**Drosophila melanogaster Protein Dr1 (NC2beta) [Q9VJQ5]**

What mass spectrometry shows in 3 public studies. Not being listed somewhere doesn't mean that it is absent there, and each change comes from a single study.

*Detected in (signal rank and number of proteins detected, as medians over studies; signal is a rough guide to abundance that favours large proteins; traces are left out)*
  prepupa  rank 3500 of 6900 (1 study)
  S2R+ cells  rank 2900 of 4200 (1 study)
  larva  rank 3500 of 5000 (1 study)

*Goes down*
  Fl(2)d knockdown vs lacZ control knockdown, in Drosophila S2R+ cells: 1.8-fold (n=4)
  RpS3 heterozygous mutant vs wild type, in wing imaginal discs of third-instar larvae of Drosophila melanogaster: 2-fold (n=3)